**Zfp771 – Zinc finger protein 771, Rattus norvegicus**

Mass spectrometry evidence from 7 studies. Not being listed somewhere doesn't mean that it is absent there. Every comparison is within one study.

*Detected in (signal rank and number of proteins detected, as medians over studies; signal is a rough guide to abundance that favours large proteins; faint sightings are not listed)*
- oligodendrocyte precursor cells  no. 1900 of 3400 (1 study)
- thymus  no. 2500 of 3800 (1 study)
- heart primordium  no. 5000 of 7200 (1 study)
- bone marrow mesenchymal stromal cells  no. 5000 of 7300 (1 study)
- INS-1E cells  no. 6500 of 10000 (1 study)

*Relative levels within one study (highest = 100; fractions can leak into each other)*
- fractions of INS-1E cells: nucleus 100, cytoplasm 17, whole 17, membranes 13

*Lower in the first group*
- membrane-enriched fraction of rat L6 myoblast cell line differentiated into myotubes | 7-day myotubes vs undifferentiated myoblasts | 1.5× (n=3)
- liver microsomal fraction of adult male Wistar rats | morphine (10 mg/kg daily, 10 days) vs saline control | 4.3× (n=3)

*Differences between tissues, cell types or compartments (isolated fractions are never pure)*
- Rattus norvegicus INS-1E cells | nucleus vs total lysate | 5.2× higher (n=3)